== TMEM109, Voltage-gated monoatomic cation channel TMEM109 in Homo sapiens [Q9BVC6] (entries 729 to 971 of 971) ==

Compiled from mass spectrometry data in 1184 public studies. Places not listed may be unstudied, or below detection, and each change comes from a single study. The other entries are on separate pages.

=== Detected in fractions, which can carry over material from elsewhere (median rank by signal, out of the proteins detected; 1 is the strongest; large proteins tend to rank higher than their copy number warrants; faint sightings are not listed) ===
- coronary artery endothelial cells, nucleus	#180 of 1200 (1 study)
- IMR-90 cells, soluble fraction	#460 of 7100 (1 study)
- NB-EBC1 cells, plasma membrane	#400 of 5000 (1 study)
- MCF7 cells, membrane and organelle fraction	#240 of 1800 (1 study)
- vascular smooth muscle cells, extracellular vesicles	#360 of 3900 (1 study)
- DOK cells, migrasomes	#290 of 2300 (1 study)
- HEK293F cells, microsomes	#360 of 3500 (1 study)
- Kelly cells, plasma membrane	#360 of 3400 (1 study)
- ARPE-19 cells, early endosomes	#320 of 2600 (1 study)
- THP-1 macrophages, lipid droplets	#260 of 1600 (1 study)
- fibroblasts, mitochondria-enriched membranes	#390 of 3100 (1 study)
- BLaER1 cells, chromatin	#500 of 4800 (1 study)
- SUM159PT cells, lipid droplets	#180 of 620 (1 study)
- HEK293T cells, lysosomes	#400 of 2700 (1 study)
- HAP1 cells, mitochondria	#420 of 2700 (1 study)
- NGP cells, plasma membrane	#610 of 5500 (1 study)
- U2OS cells, nucleus	#460 of 3100 (1 study)
- adipocytes, extracellular vesicles	#250 of 920 (1 study)
- liver, microsomes	#520 of 3800 (1 study)
- 16HBE14o- cells, microvesicles	#510 of 3800 (1 study)
- BEAS-2B cells, cytoplasm	#520 of 3800 (1 study)
- HUVEC, extracellular matrix deposit	#350 of 1700 (1 study)
- HEK293F cells, cytoplasm	#660 of 5700 (1 study)
- K562 cells, mitochondria insoluble fraction	#470 of 2700 (1 study)
- BEAS-2B cells, nucleus	#550 of 3600 (1 study)
- NBL-S cells, plasma membrane	#640 of 4800 (1 study)
- IMR-5 cells, plasma membrane	#640 of 4500 (1 study)
- SU-DHL-5 cells, chromatin	#580 of 3400 (1 study)
- engineered vascular tissue, soluble extract	#920 of 8100 (1 study)
- PC-3 cells, extracellular vesicles	#640 of 3600 (1 study)
- BxPC-3 cells, culture medium	#540 of 2600 (1 study)
- foreskin fibroblasts, nucleus	#720 of 4500 (1 study)
- U2OS cells, chromatin	#660 of 3600 (2 studies, 640 to 680)
- KE-37 cells, centrosomes	#600 of 3000 (1 study)
- HEK293T cells, gel filtration complex fractions	#440 of 1500 (1 study)
- skin, amyloid fibril extract	#500 of 1900 (1 study)
- lung, soluble fraction	#560 of 2300 (1 study)
- K562 cells, mitochondria soluble fraction	#560 of 2200 (1 study)
- HEK293T cells, microsomes	#970 of 6400 (1 study)
- HL-60 cells, nucleus	#530 of 1900 (1 study)
- PC-3 cells, membranes	#830 of 4600 (1 study)
- MCF-7 cells, extracellular vesicles	#570 of 2100 (1 study)
- NCCIT cells, membranes	#740 of 3400 (1 study)
- LAPC-4 cells, extracellular vesicles	#960 of 5600 (1 study)
- metastatic melanoma tissue, extracellular vesicles	#1000 of 6000 (1 study)
- induced pluripotent stem cells, mitochondria-enriched membranes	#760 of 3300 (1 study)
- SH-SY5Y cells, cell surface	#640 of 2300 (1 study)
- retina, RIPA buffer extract	#900 of 4600 (1 study)
- HCT116 cells, nucleus	#940 of 4700 (1 study)
- NCI-H358 cells in decellularized lung scaffold, extracellular matrix extract (Homo sapiens with Rattus norvegicus)	#770 of 3000 (1 study)
- SK-BR-3 cells, membranes	#730 of 2500 (1 study)
- HEK293 cells, soluble fraction	#1000 of 4200 (1 study)
- 16HBE14o- cells, microvesicles (Homo sapiens with Mycobacteroides abscessus)	#1100 of 4500 (1 study)
- hippocampus, RIPA buffer extract	#1000 of 4200 (1 study)
- neuroblastoma xenograft, plasma membrane	#1100 of 4300 (1 study)
- K562 cells, lysosomes	#1000 of 3700 (1 study)
- K562 cells, NP-40-soluble fraction	#1200 of 5400 (1 study)
- liver, low-speed pellet	#1000 of 3600 (1 study)
- IMR-90 cells, insoluble fraction	#1500 of 7300 (1 study)
- HEK293 cells, nucleoplasm	#1200 of 4000 (1 study)

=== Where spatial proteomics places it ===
- endoplasmic reticulum	MRC-5 cells, fibroblasts, HFFF2 cells, U2OS cells, liver, HEK293 cells, SGBS adipocytes, THP-1 cells, iNeurons, CFBE41o- cells, A549 cells

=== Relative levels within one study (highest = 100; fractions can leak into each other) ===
- HBMEC/ciB cells crude membranes 100, HBMEC/ciB cells plasma membrane 69, hCMEC/D3 cells crude membranes 51, hCMEC/D3 cells plasma membrane 34
- foreskin fibroblasts 100, embryoid bodies 49, induced pluripotent stem cells 21
- RKO cells 100, HT-29 cells 82, induced pluripotent stem cells 31
- foreskin fibroblasts 100, embryoid bodies 75, embryonic stem cells 56
- foreskin fibroblasts 100, embryoid bodies 78, embryonic stem cells 53
- HL-60 cells 100, ME-1 cells 58, ML-2 cells 41, KG-1a cells 41, down to THP-1 cells 14
- HFE cells 100, NUGC cells 44, MKN cells 43
- HUVEC 100, iPSC-derived endothelial cells 54, induced pluripotent stem cells 9
- vertebra 100, skull 90, pelvis 39
- SNU-387 cells 100, Huh7 cells 98, SNU-182 cells 95, PH5CH hepatocytes 93, down to HepG2 cells 10
- SK-MEL-147 cells 100, NCI-H1975 cells 60, BLM cells 60, Jurkat cells 57, down to K562 cells 24
- SW1990 cells 100, PANC-1 cells 25, MIA PaCa-2 cells 18, AsPC-1 cells 16, down to HPAC cells 6
- SNU-387 cells 100, Huh7 cells 100, SNU-182 cells 96, PH5CH cells 94, down to HepG2 cells 10
- GIN31 cells membranes 100, GIN28 cells membranes 92, GIN8 cells membranes 49, astrocytes membranes 34
- KURAMOCHI cells 100, IGROV1 cells 68, SK-OV-3 cells 59, OVSAHO cells 56, down to CaOV3 cells 44
- gastric tumor stroma 100, gastric tumor tissue immune cells 100, gastric tumor tissue 35
- MOLM-16 cells 100, NOMO-1 cells 55, K562 cells 37
- fractions of HEK293T cells: REEP5-positive ER membrane vesicles 100, microsomes 7, whole 2
- fractions of HEK293T cells: SEC61b-positive ER membrane vesicles 100, microsomes 11, whole 5
- fractions of MDA-MB-231 cells: motile vesicles 100, large extracellular vesicles 62, blebbisomes 60, small extracellular vesicles 12

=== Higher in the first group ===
- 22Rv1 prostate cancer cells vs benign RWPE-1 cells, both in MEM — human 22Rv1 prostate cancer cells vs human RWPE-1 benign prostate epithelial cells — 1.7x (n=3)
- riboflavin-deficient vs 1 µM riboflavin medium, 144 h — human A375 melanoma cells — 1.6x (n=5)
- osteogenic induction for 14 days vs growth medium (day 0), mock control cells — human ASC/TERT1 adipose-derived mesenchymal stem cells carrying an empty vector — 2.2x (n=3)
- 24 h after induction vs uninduced, both DMSO vehicle — chromatin fraction of human BLaER1 cells — 1.6x (n=3)
- adipogenic differentiation (14 days) vs undifferentiated — human bone marrow-derived mesenchymal stromal cells expanded in culture — 1.6x (n=5)
- STM METTL3 inhibitor vs DMSO — cultured human cells — 1.5x (n=4)
- embryoid bodies vs iPSCs — embryoid bodies differentiated from human hi12 iPSCs vs human hi12 induced pluripotent stem cells — 2.3x (n=3)
- embryoid body differentiation vs undifferentiated stem cells — embryoid bodies differentiated from human H9 embryonic stem cells vs human H9 embryonic stem cells — 1.3x (n=3)
- embryoid body differentiation vs undifferentiated stem cells — embryoid bodies differentiated from human HS980 embryonic stem cells vs human HS980 embryonic stem cells — 1.4x (n=3)
- cerebral amyloid angiopathy vs non-demented controls (Braak 0-3) — frontal cortex tissue homogenates from human donors — 1.6x (n=5)
- MRPS27 knockout vs wild type — human HEK293 cells — 2.3x (n=4)
- MRPS31 knockout vs wild type — human HEK293 cells — 2.9x (n=4)
- hypoxia (1% O2, 1 week) vs normoxia (21% O2) — human HEK293 wild-type cells — 2x (n=3)
- MG132 vs DMSO in cysteine-free medium — human HEK293T cells — 1.8x (n=4)
- MLN4924 vs DMSO in cysteine-free medium — human HEK293T cells — 2x (n=4)
- FAM134A/B/C and TEX264 quadruple knockout vs wild type — day-12 induced neurons derived from human H9 embryonic stem cells — 1.3x (n=3)
- FAM134A/B/C, TEX264 and CCPG1 quintuple knockout vs wild type — day-12 induced neurons derived from human H9 embryonic stem cells — 1.4x (n=3)
- Torin vs untreated, in quintuple ER-phagy receptor knockout — day-12 induced neurons derived from human H9 embryonic stem cells — 1.4x (n=3)
- day 60 vs day 5 of maturation, cTnC D65A mutant — human iPSC-derived cardiomyocytes — quantified only in D65A day 60 flat (n=3)
- iPSC-derived endothelial cells (day 21) vs undifferentiated iPSCs — human iPSC-derived endothelial cells vs human induced pluripotent stem cells — 6.3x (n=3)
- day 17 of differentiation vs day 0 — human induced pluripotent stem cells differentiated into keratinocytes in culture — 5.7x (n=5)
- IFNγ plus LPS vs IL-4 (48 h) — macrophages differentiated from human induced pluripotent stem cells — 1.7x (n=3)
- H1N1 (MOI 5, 5 days) vs mock infection — human iPSC-derived (KOLF2.1J) neurons differentiated for 21 days — 1.7x (n=3)
- day 4 of differentiation vs day 0 iPSCs — human Ff-I01 iPSCs differentiated into hepatocyte-like cells in 2D culture — 3.8x (n=2)
- day 7 of differentiation vs day 0 iPSCs — human Ff-I01 iPSCs differentiated into hepatocyte-like cells in 2D culture — 4.3x (n=3)
- day 9 of differentiation vs day 0 iPSCs — human Ff-I01 iPSCs differentiated into hepatocyte-like cells in 2D culture — 3.6x (n=3)
- day 11 of differentiation vs day 0 iPSCs — human Ff-I01 iPSCs differentiated into hepatocyte-like cells in 2D culture — 3.6x (n=3); this study has 3 more such comparisons
- chronic BRAF-inhibitor resistant vs parental, both DMSO-treated — human K029A melanoma cells — 1.7x (n=3)
- differentiation day 3 (72 h) vs proliferating myoblasts (day -1) — immortalized human KM155C25 skeletal muscle satellite cells — 1.5x (n=3)
- differentiation day 4 (96 h) vs proliferating myoblasts (day -1) — immortalized human KM155C25 skeletal muscle satellite cells — 1.8x (n=3)
- MALAT1 knockdown vs negative control — human LM3 hepatocellular carcinoma cells — quantified only in MALAT1 knockdown (n=3)
- LNCaP prostate cancer cells vs benign RWPE-1 cells, both in MEM — human LNCaP prostate cancer cells vs human RWPE-1 benign prostate epithelial cells — 2.4x (n=3)
- CL1-5 cell line vs CL1-0 cell line — membrane proteins from human lung adenocarcinoma cell lines — 1.6x (n=3)
- M1 macrophages vs monocytes — monocyte-derived myeloid cells from healthy human blood donors vs monocytes from healthy human blood donors — 2x (n=3)
- tamoxifen-resistant (TAMR) vs parental, both serum-starved and unstimulated — human MCF7 breast cancer cells — 1.7x (n=3)
- tamoxifen-resistant (TAMR) cells with 4-hydroxytamoxifen vs parental cells in normal medium — human MCF7 breast cancer cells — 1.6x (n=3)
- wild-type FLI1 overexpression vs empty vector — human MEG-01 megakaryoblastic cells — 2.5x (n=4)
- formalin-fixed paraffin-embedded vs fresh frozen preservation — WHO grade I meningioma tumour tissue from patients — 3.7x (n=8)
- day 10 vs day 1 of differentiation, without IGF1 — primary human myotubes differentiated in culture from skeletal muscle myoblasts in serum-free medium — 1.6x (n=4)
- day 10 vs day 1 of differentiation, with IGF1 — primary human myotubes differentiated in culture from skeletal muscle myoblasts in serum-free medium — 1.5x (n=4)
- PRLX-93936 (500 nM, 10 h) vs DMSO — human PANC-1 pancreatic cancer cells — 1.9x (n=3)
- day 59 duct-like organoids vs day 13 pancreatic progenitors — pancreatic cells differentiated in vitro from human embryonic stem cell line HUES8 — 1.8x (n=3)
- PC3 prostate cancer cells vs benign RWPE-1 cells, both in MEM — human PC3 prostate cancer cells vs human RWPE-1 benign prostate epithelial cells — 2x (n=3)
- retinoic acid in 10% FBS for 6 days vs undifferentiated — human SH-SY5Y neuroblastoma cells — 2.1x (n=3)
- retinoic acid in 3% FBS for 6 days vs undifferentiated — human SH-SY5Y neuroblastoma cells — 3.1x (n=3)
- Sertoli cell only syndrome vs obstructive azoospermia with normal spermatogenesis — formalin-fixed paraffin-embedded testis biopsies from men with azoospermia — 11x (n=9)
- 20 nm ammonium gold nanoparticles (15 µg/mL, 24 h) vs untreated — undifferentiated human THP-1 monocytic cells — 1.5x (n=3)
- PMA-differentiated M0 macrophages vs undifferentiated THP-1 monocytes — PMA-differentiated human THP-1 macrophages vs human THP-1 cells — 1.9x (n=3)
- temozolomide for 6 days vs untreated — human U251 glioblastoma cells under continuous temozolomide treatment — 1.9x (n=5)
- temozolomide for 10 days vs untreated — human U251 glioblastoma cells under continuous temozolomide treatment — 1.6x (n=5)

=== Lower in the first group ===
- EBV infection (2 days) vs uninfected — primary B cells isolated from human peripheral blood and cultured — 1.6x (n=3)
- EBV infection (28 days) vs uninfected — primary B cells isolated from human peripheral blood and cultured — 1.4x (n=3)
- triple-negative breast tumor vs matched adjacent non-tumor tissue — surgically resected breast tissue from patients with triple-negative breast cancer — 1.8x (n=9)
- SARS-CoV-2 infection (24 h) vs mock — human Calu-3 cells — 1.3x (n=3)
- hESC-macrophage engraftment vs no macrophages, day 3 — engineered cardiac microtissues from human embryonic stem cell-derived cardiomyocytes and fibroblasts — 1.9x (n=7)
- 24 h after BCR stimulation vs before stimulation — primary chronic lymphocytic leukemia B cells from peripheral blood of patients, cultured ex vivo — 1.5x (n=6)
- 48 h after BCR stimulation vs before stimulation — primary chronic lymphocytic leukemia B cells from peripheral blood of patients, cultured ex vivo — 1.5x (n=6)
- PIM3 overexpression vs empty vector control — stably transduced human cultured cells — 2.5x (n=3)
- 14 days of differentiation (PBS) vs undifferentiated — human neural stem cells differentiated in culture for 14 days vs human neural stem cells in culture — 2.6x (n=3)
- 30 days of differentiation vs undifferentiated stem cells — human neocortex-derived neuroepithelial stem cell cultures — 2x (n=3)
- 90 days of differentiation vs undifferentiated stem cells — human neocortex-derived neuroepithelial stem cell cultures — 2x (n=3)
- neoplastic parenchyma vs histologically healthy acinar parenchyma — microdissected parenchymal regions of pancreas from pancreatic ductal adenocarcinoma patients — 2x (n=9)
- BRG1 knockout after 8 months vs early time point — human HCT116 colorectal cancer cells — 1.4x (n=2)
- miR-34a vs negative control siRNA — human HEK293T cells — 1.4x (n=5)
- abasic-modified miR-34a vs negative control siRNA — human HEK293T cells — 1.3x (n=5)
- MVA infection (12 h) vs mock-infected — human HFFF-TERT telomerase-immortalised foreskin fibroblasts — 1.8x (n=2)
- MVA infection (18 h) vs mock-infected — human HFFF-TERT telomerase-immortalised foreskin fibroblasts — 2.1x (n=2)
- MVA infection with cytosine arabinoside (18 h) vs mock-infected — human HFFF-TERT telomerase-immortalised foreskin fibroblasts — 1.9x (n=2)
- narciclasine (24 h) vs DMSO — human HMC3 microglial cells — 1.6x (n=3)
- miR-940 overexpression vs control pre-miR transfection — human HT-1080 fibrosarcoma cells — 2.2x (n=4)
- Ngn2-induced neurons (18 days) vs hiPSCs — human hiPSC-derived Ngn2-induced neurons vs human hiPSCs — 2x (n=2)
- day 8 vs day 0 of neuronal differentiation — H9 human embryonic stem cells differentiating into induced neurons by NGN2 induction — 1.4x (n=2)
- day 10 vs day 0 of neuronal differentiation — H9 human embryonic stem cells differentiating into induced neurons by NGN2 induction — 1.7x (n=2)
- day 12 vs day 0 of neuronal differentiation — H9 human embryonic stem cells differentiating into induced neurons by NGN2 induction — 1.9x (n=2)
- day 7 of neuronal induction vs undifferentiated iPSCs — human iPSC-derived cells carrying doxycycline-inducible NGN2, cultured feeder-free — 2x (n=3)
- day 14 of neuronal induction vs undifferentiated iPSCs — human iPSC-derived cells carrying doxycycline-inducible NGN2, cultured feeder-free — 1.5x (n=3)
- iPSC 201B7 vs parental dermal fibroblasts — human induced pluripotent stem cells 201B7 vs human dermal fibroblasts HDF1388 in culture — 5.2x (n=3)
- passage 0 vs day 17 of differentiation — human induced pluripotent stem cells differentiated into keratinocytes in culture — 2.1x (n=5)
- day 7 of neuronal differentiation vs undifferentiated iPSCs — human KOLF2.1J iPSCs differentiated into neurons in culture — 1.6x (n=5)
- day 10 of neuronal differentiation vs undifferentiated iPSCs — human KOLF2.1J iPSCs differentiated into neurons in culture — 2.1x (n=5)
- apical-out suspension culture vs Matrigel culture, both in differentiation medium for 6 days — human jejunal enteroids derived from adult stem cells — 1.6x (n=4)
- RNF19B activation vs non-targeting control, both after CTL019 CAR-T cells — human JeKo-1 mantle cell lymphoma cells with CRISPR activation — 3.4x (n=3)
- TGF-β1 (72 h) vs untreated — culture medium of human kidney PDGFRβ+ mesenchymal cells — 1.7x (n=3)
- TGF-β1 (96 h) vs untreated — culture medium of human kidney PDGFRβ+ mesenchymal cells — 1.6x (n=3)
- hepatocellular carcinoma vs intrahepatic cholangiocarcinoma on normal liver — fresh-frozen tumour tissue from patients with liver or bile duct cancers — 4.8x (n=6)
- day 15 of differentiation vs day 0, wild type — human LUHMES cells differentiated towards neurons in culture — 1.9x (n=3)
- 25% cell-free amniotic fluid vs serum-free medium alone — human LX2 hepatic stellate cells — 2.5x (n=3)
- fixed for 24 h (1) vs fresh — single human MDA cells — 1.7x (n=19)
- CPYPP (10 µM, 24 h) vs untreated — human MDA-MB-435 cells — 1.8x (n=2)
- M1 polarization (LPS + IFN-gamma) vs M2 polarization (IL-4 + IL-13) — in vitro polarized macrophages derived from blood monocytes of healthy donors — 1.8x (n=3)
- baicalein vs control, both stimulated with TGF-β1 — human MRC-5 lung fibroblast cells — 2.3x (n=3)
- ONECUT2 induction with doxycycline vs uninduced — human NCI-H510 small cell lung cancer cells with doxycycline-inducible ONECUT2 — 1.6x (n=4)
- 5 uM brequinar (7 days) vs DMSO — human PaTu-8902 pancreatic cancer cells — 1.4x (n=3)
- signet ring carcinoma cells vs non-cancerous epithelial cells — laser-microdissected cells from formalin-fixed prostate tissue of a patient with signet ring cell carcinoma — 1.9x (n=3)
- ZNF217 knockout vs wild type — human RC-K8 lymphoma cell clones — 1.3x (n=4)
- 48 h after enzymatic dissociation vs undissociated monolayer — human induced pluripotent stem cell-derived retinal pigment epithelium monolayers — 1.3x (n=3)
- differentiated vs undifferentiated, wild type — human SH-SY5Y neuroblastoma cells — 1.5x (n=3)
- 2 days after wounding vs 1 day after wounding — full-thickness skin biopsies from leg wounds of healthy older adults — 1.5x (n=14)
- 7 days after wounding vs 1 day after wounding — full-thickness skin biopsies from leg wounds of healthy older adults — 1.7x (n=14)
- periprosthetic joint infection vs non-infectious arthroplasty failure — sonicate fluid from arthroplasty components removed at revision surgery from people — 2x (n=24)
- reconditioning with whole blood vs decellularized — tissue-engineered human veins — 1.7x (n=15)
- etoposide-resistant WERI-ETOR vs parental WERI-RB1 — human WERI-RB1 retinoblastoma cells — 1.9x (n=5)

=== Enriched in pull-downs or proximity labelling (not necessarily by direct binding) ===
- HA-SARS-CoV-2 NSP6 pull-down vs control pull-down — anti-HA pull-downs from human A549 cells expressing HA-tagged viral proteins — quantified only in SARS2 NSP6 (n=4)
- calnexin-HA pull-down vs untagged-cell pull-down, mock-infected — anti-HA pull-downs of ER-enriched post-mitochondrial fractions from human A549 cells — 8x (n=6)
- FLAG-PLIN5 pull-down vs FLAG-β-Gal pull-down — anti-FLAG pull-downs from human AC16 cardiomyocytes — quantified only in PLIN5 wt IP (n=3)
- FLAG-PLIN5(Δ461-463) pull-down vs FLAG-β-Gal pull-down — anti-FLAG pull-downs from human AC16 cardiomyocytes — quantified only in PLIN5 Δ461-463 IP (n=3)
- biotin-labelled surface pull-down vs no-biotin control — surface-biotinylated proteins from immortalized human astrocyte cell line — quantified only in Astro biotin (n=3)
- 6psHA pull-down vs biotin alone — pull-downs with NeutrAvidin beads from lysates of human bone marrow stromal cells — quantified only in 6psHA (n=5)
- nanoparticle set A enrichment vs no nanoparticles — human cerebrospinal fluid peptides in the flow-through of mixed-mode anion exchange glycopeptide enrichment — quantified only in Nanoparticle A (n=2)
- CD47 delta TM pull-down vs control vector — anti-HA pull-downs from human glioblastoma cells — quantified only in CD47 delta TM (n=4)
- GFP-METTL9 pull-down vs GFP alone — GFP-Trap pull-downs from human HEK-293 T-REx Flp-In cells — 3.1x (n=3)
- wild-type iRhom2-3xHA pull-down vs GFP control — anti-HA immunoprecipitates from human HEK293 cells stably expressing GFP or HA-tagged mouse iRhom2 — quantified only in wild-type iRhom2 (n=3)
- GFP-FIP200 pull-down vs GFP alone, EBSS starvation for 2 h — GFP-Trap pull-downs from doxycycline-induced human Flp-In T-REx 293 cells — 3.5x (n=3)
- SH-SZT2 pull-down (starved) vs SH-GFP pull-down — anti-Strep pull-downs from human HEK293 Flp-In T-REx cells inducibly expressing SH-tagged bait — quantified only in SZT2 starved (n=6)
- SLC4A2 pull-down vs GFP alone — StrepTactin pull-downs from doxycycline-induced human HEK 293 cells overexpressing a Strep-HA-tagged bait — quantified only in SLC4A2 (n=2)
- FAM134B BiCAP pull-down vs control vector pull-down, both with Torin 1 — anti-GFP BiCAP pull-downs from human HEK293T cells co-expressing V1 and V2 constructs — 2.7x (n=3)
- EMC1-myc (Bpa variants) pull-down vs empty vector control — anti-myc pull-downs from human HEK293T cells — 2.8x (n=4)
- ER-tag anti-HA IP vs control-tag IP — human HEK293T cells expressing EMC3-mScarlet epitope-tag constructs — 26x (n=3)
- TurboID-TMEM120A vs TurboID-NES — streptavidin pull-downs from ER membrane fractions of human HEK293T cells treated with oleic acid — quantified only in TMEM120A (n=3)
- His-VHHp62 pull-down vs beads without VHHp62 — anti-His magnetic bead pull-downs from lysates of human Huh7 cells — 2.6x (n=3)
- GFP-TSPN6 pull-down vs GFP alone — anti-GFP pull-downs from human MCF-7 cells overexpressing GFP-tagged proteins vs anti-GFP pull-downs from human MCF-7 cells overexpressing GFP — 5.7x (n=4)
- OB-b3 probe vs parent compound OB-b alone — streptavidin-type (NeutrAvidin) enrichment of probe-labelled proteins from human SJSA-1 cells — 2.2x (n=4)
- anti-gH IP of cells with wild-type gO virions vs uninfected cells — anti-gH immunoprecipitates from human TIME microvascular endothelial cells — quantified only in WT virions (n=3)

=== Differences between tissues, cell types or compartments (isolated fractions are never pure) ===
- embryonal carcinoma cells vs foreskin fibroblasts — Homo sapiens — 3.2x lower (n=3)
- adipocyte-fraction EVs vs stromal vascular fraction EVs — Homo sapiens extracellular vesicles — 2.3x higher (n=11)
- density fraction 4 (endo-lysosomal-enriched EVs) vs fraction 1 (plasma membrane-enriched EVs) — extracellular vesicles isolated by density gradient from postmortem brain tissue of individuals with Alzheimer's disease — 2.7x higher (n=8)
- density fraction 7 (mitochondria-enriched EVs) vs fraction 4 (endo-lysosomal-enriched EVs) — extracellular vesicles isolated by density gradient from postmortem brain tissue of individuals with Alzheimer's disease — 3x higher (n=8)
- immune-enriched vs tumor-enriched cellular neighborhood — archival FFPE triple-negative breast cancer tissue, laser-microdissected cellular neighborhoods — 5.1x higher (n=4)
- membrane/organelle fraction vs cytosol, resting cells — Homo sapiens CD4+ T cells — 3.3x higher (n=3)
- isolated cerebral vessels vs bulk cortical tissue — cortical brain tissue of healthy adult humans — 40x higher (n=4)
- cultured fibroblasts vs cultured keratinocytes — Homo sapiens — 1.9x higher (n=5)
- embryonic stem cells vs foreskin fibroblasts — Homo sapiens — 16x lower (n=3)
- epithelium overlying fibroblastic foci vs IPF alveoli — laser-capture microdissected formalin-fixed lung tissue from humans — 2.4x lower (n=11)
- fibroblasts vs iPSCs — Homo sapiens — 4.8x higher (n=3)
- foreskin fibroblasts vs H9 embryonic stem cells — Homo sapiens — 1.8x higher (n=3)
- foreskin fibroblasts vs HS980 embryonic stem cells — Homo sapiens — 1.8x higher (n=3)
- nuclear vs cytoplasmic fraction, mock-infected — Homo sapiens foreskin fibroblasts — 2.8x lower (n=3)
- tumor cell regions vs cancer-associated fibroblast regions — Homo sapiens — 2.8x lower (n=3)
- plasma membrane vs crude membrane in HBMEC/ciB cells — Homo sapiens HBMEC/ciB cells — 1.5x lower (n=3)
- HBMEC/ciB vs hCMEC/D3 plasma membrane — Homo sapiens plasma membrane — 2x higher (n=3)
- plasma membrane vs crude membrane in hCMEC/D3 cells — Homo sapiens hCMEC/D3 cells — 1.6x lower (n=3)
- immortalized HCMEC/D3 cells vs primary HBMVEC — Homo sapiens — 2.7x lower (n=3)
- HCT116 vs HCT15 cells, both with BSA vehicle — Homo sapiens — 1.6x lower (n=6)
- nuclear fraction vs cytoplasmic fraction — Homo sapiens HEK293F cells — 4.6x lower (n=4)
- microsomes vs cell lysate — human HEK293T cells expressing cleavable epitope-tagged REEP5 — 2.9x higher (n=3)
- microsomes vs cell lysate — human HEK293T cells expressing cleavable epitope-tagged SEC61b — 2x higher (n=3)
- HepG2 cells vs PH5CH hepatocytes — Homo sapiens — 9.5x lower (n=3)
- HLE cells vs PH5CH hepatocytes — Homo sapiens — 1.7x lower (n=3)
- HT-29 cells vs iPSCs — Homo sapiens — 2.6x higher (n=3)
- HUVECs vs iPSCs — Homo sapiens — 9.6x higher (n=3)
- hiPS cells vs HEK293 cells, both carrying inducible KRAB-dCas9 — Homo sapiens — 3.7x lower (n=3)
- KURAMOCHI vs OVSAHO cells — Homo sapiens — 1.7x higher (n=6)
- KURAMOCHI vs NIHOVCAR3 cells — Homo sapiens — 2.2x higher (n=6)
- KURAMOCHI vs CAOV3 cells — Homo sapiens — 2.2x higher (n=6)
- MoVes vs small EVs — extracellular vesicles from human MDA-MB-231 breast cancer cells — 8.7x higher (n=3)
- ductal organoids vs exocrine tissue — Homo sapiens — 2.9x lower (n=2)
- RKO cells vs iPSCs — Homo sapiens — 3.2x higher (n=3)
- skull vs pelvis — Homo sapiens — 2.3x higher (n=15)

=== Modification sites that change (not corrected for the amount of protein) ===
- K46 acetylation (Q9BVC6): MS-275 (3 µM, 24 h) vs untreated — human HAP1 cells — 1.5x higher (n=3)
- S239 phosphorylation (Q9BVC6): HBSS starvation (1 h) vs fed DMEM — human A549 cells — 3.8x higher (n=6)
- S239 phosphorylation (Q9BVC6): MRTX1257 (24 h) vs DMSO — human MIA PaCa-2 pancreatic cancer cells — 1.3x higher (n=4)
- S239 phosphorylation (Q9BVC6): cisplatin for 24 h vs untreated, V5 control cells — human OVCAR5 ovarian cancer cells — 3.2x lower (n=4)